## Chromatin-bound proteins of pachytene to diakinesis spermatocytes from mouse testis (rows 1–204 of 2046)

Spermatocytes at the pachytene, diplotene and diakinesis stages of meiotic prophase I were isolated by fluorescence-activated cell sorting from testes of mice carrying a Stra8-Cre-activated tdTomato germ-cell reporter. Nuclei were isolated and washed with low salt, and proteins bound to chromatin were then extracted with high salt followed by SDS. These later prophase stages are when the testis-specific enzyme LDHC produces L-2-hydroxyglutarate. Contrary to its usual view as a cytoplasmic glycolytic enzyme, the study found LDHC bound to chromosomes and centromeres of these cells. It proposes that this metabolite helps organise centromeres and heterochromatin.

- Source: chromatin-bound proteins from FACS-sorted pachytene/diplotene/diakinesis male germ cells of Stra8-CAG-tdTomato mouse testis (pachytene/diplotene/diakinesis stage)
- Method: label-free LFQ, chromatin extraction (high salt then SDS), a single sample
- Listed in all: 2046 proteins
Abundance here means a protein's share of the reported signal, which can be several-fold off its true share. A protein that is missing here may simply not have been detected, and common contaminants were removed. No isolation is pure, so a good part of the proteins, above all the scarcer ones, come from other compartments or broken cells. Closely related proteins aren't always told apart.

1. H1f6, H1.6 linker histone, cluster member; 120000 ppm
2. H3c2/H3c1/H3-3a/…, Histone H3.2; 100000 ppm, usual location: nucleus and chromosome
3. H2bc1, Histone H2B type 1-A; 93000 ppm, usual location: nucleus and chromosome
4. H4c1, Histone H4; 39000 ppm, usual location: nucleus and chromosome
5. H2ax/H2ac21, Histone H2AX; 29000 ppm, usual location: nucleus and chromosome
6. H1-1, Histone H1.1; 17000 ppm, usual location: nucleus and chromosome
7. Hnrnpa2b1, Heterogeneous nuclear ribonucleoproteins A2/B1; 14000 ppm, usual location: nucleus and nucleoplasm
8. Hist1h2ap/Hist1h2ao/Hist1h2an/…, Histone H2A type 1-P; 13000 ppm, usual location: nucleus and chromosome
9. H2bc14, Histone H2B type 1-M; 10000 ppm, usual location: nucleus and chromosome
10. Hnrnpk, Heterogeneous nuclear ribonucleoprotein K; 9900 ppm
11. Hnrnpa0, Heterogeneous nuclear ribonucleoprotein A0; 9000 ppm, usual location: nucleus
12. Hnrnpd, Heterogeneous nuclear ribonucleoprotein D0; 6900 ppm, usual location: nucleus and cytoplasm
13. Hnrnpa3, Heterogeneous nuclear ribonucleoprotein A3; 6700 ppm, usual location: nucleus
14. Psip1, PC4 and SFRS1-interacting protein; 6400 ppm, usual location: nucleus
15. Hspa2, Heat shock-related 70 kDa protein 2; 6400 ppm, usual location: cytoplasm and cytoskeleton
16. Srsf3, Serine/arginine-rich splicing factor 3; 6200 ppm, usual location: nucleus and cytoplasm
17. Ptbp2, Polypyrimidine tract-binding protein 2; 6200 ppm, usual location: nucleus
18. Ddx39a, ATP-dependent RNA helicase DDX39A; 5600 ppm, usual location: nucleus and cytoplasm
19. Hnrnph1, Heterogeneous nuclear ribonucleoprotein H; 5500 ppm, usual location: nucleus and nucleoplasm
20. Rbmxl2; 5400 ppm
21. Ddx5, Probable ATP-dependent RNA helicase DDX5; 5300 ppm, usual location: nucleus and nucleolus
22. Tuba3a, Tubulin alpha-3 chain; 5200 ppm, usual location: cytoplasm and cytoskeleton
23. Rps27a/Uba52/Ubb/…, Ubiquitin-ribosomal protein eS31 fusion protein; 5200 ppm, usual location: cytoplasm and nucleus
24. Matr3, Matrin-3; 4800 ppm, usual location: nucleus
25. Scml2, Scm polycomb group protein like 2; 4500 ppm
26. Hnrnpm, Heterogeneous nuclear ribonucleoprotein M; 4500 ppm, usual location: nucleus
27. Hnrnpl, Heterogeneous nuclear ribonucleoprotein L; 4500 ppm, usual location: nucleus and nucleoplasm
28. Hnrnpu, Heterogeneous nuclear ribonucleoprotein U; 4200 ppm, usual location: nucleus and chromosome
29. Elavl1, ELAV-like protein 1; 4100 ppm, usual location: cytoplasm and nucleus
30. H1-3, Histone H1.3; 4100 ppm, usual location: nucleus and chromosome
31. Srsf1, Serine/arginine-rich splicing factor 1; 4000 ppm, usual location: cytoplasm and nucleus
32. H2az2/H2az1, Histone H2A.V; 3800 ppm, usual location: nucleus and chromosome
33. Piwil1, Piwi-like protein 1; 3600 ppm, usual location: cytoplasm
34. Sfpq, Splicing factor, proline- and glutamine-rich; 3600 ppm, usual location: nucleus and cytoplasm
35. Khdrbs1, KH domain-containing, RNA-binding, signal transduction-associated protein 1; 3500 ppm, usual location: nucleus and cytoplasm
36. Hnrnpc, Heterogeneous nuclear ribonucleoproteins C1/C2; 3500 ppm, usual location: nucleus
37. Eef1a1, Elongation factor 1-alpha 1; 3500 ppm, usual location: cytoplasm and nucleus
38. Rpl18a, Large ribosomal subunit protein eL20; 3500 ppm, usual location: cytoplasm
39. Ewsr1, RNA-binding protein EWS; 3300 ppm, usual location: nucleus and cytoplasm
40. Rpl18, Large ribosomal subunit protein eL18; 3200 ppm, usual location: cytoplasm and cytosol
41. Srsf7, Serine/arginine-rich splicing factor 7; 3100 ppm, usual location: nucleus and cytoplasm
42. Dhx9, ATP-dependent RNA helicase A; 3100 ppm, usual location: nucleus and nucleoplasm
43. Snrpd3, Small nuclear ribonucleoprotein Sm D3; 3000 ppm, usual location: cytoplasm and cytosol
44. Ybx2, Y-box-binding protein 2; 2900 ppm, usual location: cytoplasm and nucleus
45. Pspc1, Paraspeckle component 1; 2900 ppm, usual location: nucleus and nucleolus
46. H1-6, Histone H1t; 2800 ppm, usual location: nucleus and chromosome
47. Tubb4b/Tubb4a, Tubulin beta-4B chain; 2800 ppm, usual location: cytoplasm and cytoskeleton
48. Rpl6, Large ribosomal subunit protein eL6; 2600 ppm, usual location: cytoplasm and cytosol
49. Hnrnpab, Heterogeneous nuclear ribonucleoprotein A/B; 2500 ppm, usual location: nucleus and cytoplasm
50. Rpl27a, Large ribosomal subunit protein uL15; 2500 ppm, usual location: cytoplasm
51. Rbmxl1, RNA binding motif protein, X-linked-like-1; 2400 ppm, usual location: nucleus
52. Cenpv, Centromere protein V; 2300 ppm, usual location: chromosome and centromere
53. Cirbp, Cold-inducible RNA-binding protein; 2300 ppm, usual location: nucleus and nucleoplasm
54. Srsf6, Serine/arginine-rich splicing factor 6; 2300 ppm, usual location: nucleus
55. Fus, RNA-binding protein FUS; 2300 ppm, usual location: nucleus
56. Tardbp, TAR DNA-binding protein 43; 2300 ppm, usual location: nucleus and cytoplasm
57. Tdrd1, Tudor domain-containing protein 1; 2300 ppm, usual location: cytoplasm
58. Hnrnpf, Heterogeneous nuclear ribonucleoprotein F; 2200 ppm, usual location: nucleus and nucleoplasm
59. Top2a, DNA topoisomerase 2-alpha; 2200 ppm, usual location: cytoplasm and nucleus
60. Erh, Enhancer of rudimentary homolog; 2200 ppm, usual location: nucleus
61. Rpl14, Large ribosomal subunit protein eL14; 2100 ppm, usual location: cytoplasm
62. Dazap1, DAZ-associated protein 1; 2100 ppm, usual location: cytoplasm and nucleus
63. Fyttd1, UAP56-interacting factor; 2100 ppm, usual location: nucleus and nucleoplasm
64. Macroh2a1, Core histone macro-H2A.1; 2100 ppm, usual location: nucleus and chromosome
65. Hnrnph3, Heterogeneous nuclear ribonucleoprotein H3; 2100 ppm
66. Ilf2, Interleukin enhancer-binding factor 2; 2000 ppm, usual location: nucleus and nucleolus
67. Rpl31, Large ribosomal subunit protein eL31; 1900 ppm, usual location: cytoplasm
68. Lyar, Cell growth-regulating nucleolar protein; 1900 ppm, usual location: nucleus and nucleolus
69. Hnrnpdl, Heterogeneous nuclear ribonucleoprotein D-like; 1900 ppm, usual location: nucleus and cytoplasm
70. Safb, Scaffold attachment factor B1; 1900 ppm, usual location: nucleus
71. Myef2, Myelin expression factor 2; 1900 ppm, usual location: nucleus
72. Rpl12, Large ribosomal subunit protein uL11; 1800 ppm, usual location: cytoplasm
73. Ddx4, RNA helicase; 1800 ppm
74. Rps8, Small ribosomal subunit protein eS8; 1700 ppm, usual location: cytoplasm and membrane
75. H1-2, Histone H1.2; 1700 ppm, usual location: nucleus and chromosome
76. Piwil2, Piwi-like protein 2; 1700 ppm, usual location: cytoplasm
77. Pcbp2, Poly(rC) binding protein 2; 1700 ppm
78. Pabpc1, Polyadenylate-binding protein 1; 1700 ppm, usual location: cytoplasm and stress granule
79. Snrpd1, Small nuclear ribonucleoprotein Sm D1; 1700 ppm, usual location: cytoplasm and cytosol
80. Snrpd2, Small nuclear ribonucleoprotein Sm D2; 1700 ppm, usual location: cytoplasm and cytosol
81. Dlat, Dihydrolipoyllysine-residue acetyltransferase component of pyruvate dehydrogenase complex, mitochondrial; 1600 ppm, usual location: mitochondrion
82. Srsf2, Serine/arginine-rich splicing factor 2; 1600 ppm, usual location: nucleus and nucleoplasm
83. Prpf19, Pre-mRNA-processing factor 19; 1600 ppm, usual location: nucleus and nucleoplasm
84. Khdrbs3, KH domain-containing, RNA-binding, signal transduction-associated protein 3; 1600 ppm, usual location: nucleus
85. Npm1, Nucleophosmin; 1600 ppm, usual location: nucleus and nucleolus
86. Rpl7, Large ribosomal subunit protein uL30; 1600 ppm, usual location: cytoplasm
87. Npm3, Nucleoplasmin-3; 1600 ppm, usual location: nucleus and nucleolus
88. Rpl4, Large ribosomal subunit protein uL4; 1500 ppm, usual location: cytoplasm
89. Pdhb, Pyruvate dehydrogenase E1 component subunit beta, mitochondrial; 1500 ppm, usual location: mitochondrion
90. Baz1a, Bromodomain adjacent to zinc finger domain protein 1A; 1500 ppm, usual location: nucleus
91. Rps6, Small ribosomal subunit protein eS6; 1500 ppm, usual location: cytoplasm and nucleus
92. Sarnp, SAP domain-containing ribonucleoprotein; 1400 ppm, usual location: nucleus
93. Hsp90aa1, Heat shock protein HSP 90-alpha; 1400 ppm, usual location: nucleus and cytoplasm
94. Rpl22, Large ribosomal subunit protein eL22; 1400 ppm, usual location: cytoplasm
95. Eftud2, 116 kDa U5 small nuclear ribonucleoprotein component; 1400 ppm, usual location: nucleus
96. Actb, Actin, cytoplasmic 1; 1400 ppm, usual location: cytoplasm and cytoskeleton
97. H1-4, Histone H1.4; 1400 ppm, usual location: nucleus and chromosome
98. Rpl15, Large ribosomal subunit protein eL15; 1400 ppm, usual location: cytoplasm
99. Ybx3, Y-box-binding protein 3; 1400 ppm, usual location: cytoplasm and nucleus
100. Ilf3, Interleukin enhancer-binding factor 3; 1400 ppm, usual location: nucleus and nucleolus
101. Ncl, Nucleolin; 1400 ppm, usual location: nucleus and nucleolus
102. Fxr1, RNA-binding protein FXR1; 1400 ppm, usual location: cytoplasm and cytoplasmic ribonucleoprotein granule
103. Rplp0, Large ribosomal subunit protein uL10; 1300 ppm, usual location: nucleus and cytoplasm
104. Pdha2, Pyruvate dehydrogenase E1 component subunit alpha, testis-specific form, mitochondrial; 1300 ppm, usual location: mitochondrion
105. D1Pas1, Putative ATP-dependent RNA helicase Pl10; 1300 ppm
106. Rpl8, Large ribosomal subunit protein uL2; 1300 ppm, usual location: cytoplasm
107. Tra2b, Transformer-2 protein homolog beta; 1300 ppm, usual location: nucleus
108. Thrap3, Thyroid hormone receptor-associated protein 3; 1300 ppm, usual location: nucleus and nucleoplasm
109. Ddx17, Probable ATP-dependent RNA helicase DDX17; 1300 ppm, usual location: nucleus and nucleolus
110. Pcm1, Pericentriolar material 1 protein; 1300 ppm, usual location: cytoplasm and cytoskeleton
111. Smarca5, SWI/SNF-related matrix-associated actin-dependent regulator of chromatin subfamily A member 5; 1300 ppm, usual location: nucleus and chromosome
112. Rpl23a, Large ribosomal subunit protein uL23; 1300 ppm, usual location: cytoplasm and nucleus
113. Snrnp70, U1 small nuclear ribonucleoprotein 70 kDa; 1300 ppm, usual location: nucleus and nucleoplasm
114. U2af2, Splicing factor U2AF 65 kDa subunit; 1200 ppm, usual location: nucleus
115. Ddx39b, Spliceosome RNA helicase Ddx39b; 1200 ppm, usual location: nucleus and cytoplasm
116. Sycp2, Synaptonemal complex protein 2; 1200 ppm, usual location: nucleus and chromosome
117. Acin1, Apoptotic chromatin condensation inducer in the nucleus; 1200 ppm, usual location: nucleus and nucleoplasm
118. Pabpn1, Polyadenylate-binding protein 2; 1200 ppm, usual location: cytoplasm and nucleus
119. Rbm14, RNA-binding protein 14; 1200 ppm, usual location: nucleus and nucleolus
120. Ptbp1, Polypyrimidine tract-binding protein 1; 1200 ppm, usual location: nucleus
121. Ccar2, Cell cycle and apoptosis regulator protein 2; 1200 ppm, usual location: nucleus and cytoplasm
122. Hnrnpr, Heterogeneous nuclear ribonucleoprotein Q; 1200 ppm
123. Mdc1, Mediator of DNA damage checkpoint protein 1; 1100 ppm, usual location: nucleus and chromosome
124. Rnps1, RNA-binding protein with serine-rich domain 1; 1100 ppm, usual location: nucleus and cytoplasm
125. Eif4a3, Eukaryotic initiation factor 4A-III; 1100 ppm, usual location: nucleus and cytoplasm
126. Sugp2, SURP and G-patch domain-containing protein 2; 1100 ppm, usual location: nucleus
127. Rpl24, Large ribosomal subunit protein eL24; 1100 ppm, usual location: cytoplasm
128. Srsf5, Serine/arginine-rich splicing factor 5; 1000 ppm, usual location: nucleus
129. Api5, Apoptosis inhibitor 5; 1000 ppm, usual location: nucleus and cytoplasm
130. Fau, Ubiquitin-like FUBI-ribosomal protein eS30 fusion protein; 1000 ppm, usual location: nucleus and cytoplasm
131. Parp1, Poly [ADP-ribose] polymerase; 1000 ppm
132. Sub1, Activated RNA polymerase II transcriptional coactivator p15; 1000 ppm, usual location: nucleus
133. Dhx40, Probable ATP-dependent RNA helicase DHX40; 990 ppm
134. Pcbp1, Poly(rC)-binding protein 1; 980 ppm, usual location: nucleus and cytoplasm
135. Rbbp4, Histone-binding protein RBBP4; 970 ppm, usual location: nucleus and chromosome
136. Rpl26, Large ribosomal subunit protein uL24; 970 ppm, usual location: cytoplasm
137. Rpl27, Large ribosomal subunit protein eL27; 970 ppm, usual location: cytoplasm and cytosol
138. Snrnp200, U5 small nuclear ribonucleoprotein 200 kDa helicase; 950 ppm, usual location: nucleus
139. Sf3b3, Splicing factor 3B subunit 3; 940 ppm, usual location: nucleus
140. Ncoa5, Nuclear receptor coactivator 5; 940 ppm, usual location: nucleus
141. Snrpn/Snrpb, Small nuclear ribonucleoprotein-associated protein N; 930 ppm, usual location: nucleus
142. Srrm1, Serine/arginine repetitive matrix protein 1; 910 ppm, usual location: nucleus
143. Ppib, Peptidyl-prolyl cis-trans isomerase B; 910 ppm, usual location: endoplasmic reticulum and melanosome
144. U2af1, Splicing factor U2AF 35 kDa subunit; 910 ppm, usual location: nucleus
145. Hadhb, Trifunctional enzyme subunit beta, mitochondrial; 900 ppm, usual location: mitochondrion and endoplasmic reticulum
146. Rps2, Small ribosomal subunit protein uS5; 890 ppm, usual location: cytoplasm and nucleus
147. Rpl35, Large ribosomal subunit protein uL29; 880 ppm, usual location: cytoplasm
148. Srsf9, Serine/arginine-rich splicing factor 9; 870 ppm, usual location: nucleus
149. Snrpa, U1 small nuclear ribonucleoprotein A; 870 ppm, usual location: nucleus
150. Rpl11, Large ribosomal subunit protein uL5; 870 ppm, usual location: nucleus and nucleolus
151. Rpl19, Large ribosomal subunit protein eL19; 850 ppm, usual location: cytoplasm
152. Rps4x, Small ribosomal subunit protein eS4; 830 ppm, usual location: cytoplasm and nucleus
153. Hspa8, Heat shock cognate 71 kDa protein; 830 ppm, usual location: cytoplasm and melanosome
154. Rpl3, Large ribosomal subunit protein uL3; 830 ppm, usual location: nucleus and nucleolus
155. Hspa5, Endoplasmic reticulum chaperone BiP; 830 ppm, usual location: endoplasmic reticulum and melanosome
156. Vdac2, Non-selective voltage-gated ion channel VDAC2; 820 ppm, usual location: mitochondrion and membrane
157. Hmgb2, High mobility group protein B2; 810 ppm, usual location: nucleus and chromosome
158. Glyr1, Cytokine-like nuclear factor N-PAC; 810 ppm, usual location: nucleus and chromosome
159. Sf3b1, Splicing factor 3B subunit 1; 810 ppm, usual location: nucleus
160. Prpf8, Pre-mRNA-processing-splicing factor 8; 810 ppm, usual location: nucleus
161. Rbm39, RNA-binding protein 39; 800 ppm, usual location: nucleus
162. Syncrip, Heterogeneous nuclear ribonucleoprotein Q; 800 ppm, usual location: nucleus and nucleoplasm
163. Rnf17, RING finger protein 17; 780 ppm, usual location: cytoplasm and nucleus
164. Rps3, Small ribosomal subunit protein uS3; 780 ppm, usual location: cytoplasm and nucleus
165. Ran, GTP-binding nuclear protein Ran; 780 ppm, usual location: nucleus and cytoplasm
166. Vdac3, Non-selective voltage-gated ion channel VDAC3; 770 ppm, usual location: mitochondrion and membrane
167. Rpl13, Large ribosomal subunit protein eL13; 770 ppm, usual location: cytoplasm
168. Snrpg, Small nuclear ribonucleoprotein G; 770 ppm, usual location: cytoplasm and cytosol
169. Srsf10, Serine/arginine-rich splicing factor 10; 760 ppm, usual location: nucleus
170. Ppia, Peptidyl-prolyl cis-trans isomerase A; 760 ppm, usual location: cytoplasm and secreted
171. Sycp3, Synaptonemal complex protein 3; 760 ppm, usual location: nucleus and chromosome
172. Hmga1, High mobility group protein HMG-I/HMG-Y; 750 ppm, usual location: nucleus and chromosome
173. Larp7, La-related protein 7; 740 ppm, usual location: nucleus and nucleoplasm
174. Hmgn2, Non-histone chromosomal protein HMG-17; 740 ppm, usual location: nucleus and cytoplasm
175. Ssb, Lupus La protein homolog; 740 ppm, usual location: nucleus
176. Rpl17, Large ribosomal subunit protein uL22; 710 ppm, usual location: cytoplasm
177. Tra2a, Transformer-2 protein homolog alpha; 700 ppm, usual location: nucleus
178. Kpna2, Importin subunit alpha-1; 700 ppm, usual location: cytoplasm and nucleus
179. Sf3a3, Splicing factor 3A subunit 3; 690 ppm, usual location: nucleus
180. Dpep3, Dipeptidase 3; 690 ppm, usual location: membrane
181. Rps23, Small ribosomal subunit protein uS12; 690 ppm, usual location: cytoplasm and cytosol
182. Arglu1, Arginine and glutamate-rich protein 1; 680 ppm, usual location: nucleus and chromosome
183. Alyref, THO complex subunit 4; 680 ppm, usual location: nucleus and cytoplasm
184. Ldhal6b, L-lactate dehydrogenase; 680 ppm
185. Hnrnpul2, Heterogeneous nuclear ribonucleoprotein U-like protein 2; 680 ppm, usual location: nucleus
186. Rps16, Small ribosomal subunit protein uS9; 670 ppm, usual location: cytoplasm and nucleus
187. Rpl21, Large ribosomal subunit protein eL21; 670 ppm, usual location: cytoplasm and cytosol
188. Smu1, WD40 repeat-containing protein SMU1; 660 ppm, usual location: cytoplasm and nucleus
189. Slc25a31, ADP/ATP translocase 4; 660 ppm, usual location: mitochondrion and membrane
190. Raly, RNA-binding protein Raly; 650 ppm, usual location: nucleus
191. Tdrd6, Tudor domain-containing protein 6; 650 ppm, usual location: cytoplasm
192. Kansl1l, KAT8 regulatory NSL complex subunit 1-like protein; 640 ppm
193. Rpl7a, Large ribosomal subunit protein eL8; 640 ppm, usual location: cytoplasm
194. Sf3a1, Splicing factor 3A subunit 1; 630 ppm, usual location: nucleus
195. Ruvbl1, RuvB-like 1; 620 ppm, usual location: nucleus and nucleoplasm
196. Eif4a2, Eukaryotic initiation factor 4A-II; 620 ppm
197. Sf3b2, Splicing factor 3B subunit 2; 620 ppm, usual location: nucleus
198. Rbm8a, RNA-binding protein 8A; 620 ppm, usual location: nucleus and cytoplasm
199. Lmnb1, Lamin-B1; 620 ppm, usual location: nucleus
200. Znf207, BUB3-interacting and GLEBS motif-containing protein ZNF207; 620 ppm, usual location: nucleus and chromosome
201. Rpl35a, Large ribosomal subunit protein eL33; 620 ppm, usual location: cytoplasm
202. Banf1, Barrier-to-autointegration factor; 610 ppm, usual location: nucleus and chromosome
203. Snrpe, Small nuclear ribonucleoprotein E; 610 ppm, usual location: cytoplasm and cytosol
204. Rpsa, Small ribosomal subunit protein uS2; 610 ppm, usual location: cell membrane and cytoplasm

Values are each protein's share of the summed intensity in the sample, not absolute amounts. Histones lead the list, including the testis-specific linker histone H1t, which appears in mid-pachytene. Pachytene germline proteins rank high as well, among them the piRNA-pathway protein PIWIL1, the Y-box protein YBX2 and the chaperone HSPA2. The many hnRNPs, splicing factors and ribosomal proteins show that the extract also retains RNA-binding proteins.